mrps33 (Small ribosomal subunit protein mS33), Danio rerio

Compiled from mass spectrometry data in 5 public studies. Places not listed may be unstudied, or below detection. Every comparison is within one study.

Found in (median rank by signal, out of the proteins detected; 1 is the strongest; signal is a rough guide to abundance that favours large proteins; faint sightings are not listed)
- PAC2 cells	rank 2600 of 6400 (1 study)
- embryo	rank 3100 of 7700 (1 study)
- liver	rank 3200 of 5200 (1 study)
- ventricle	rank 3200 of 5000 (1 study)
- atrium	rank 3600 of 5300 (1 study)
- larval trunk	rank 3800 of 5700 (1 study)

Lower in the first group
- day 14 (stationary phase) vs day 8 (exponential phase) — zebrafish PAC2 embryonic cell line cultured cells — 1.6x (n=4)
- day 18 (early stationary phase) vs day 7 (mid-exponential phase) — zebrafish PAC2 embryonic cell line cultured cells — 2.2x (n=3)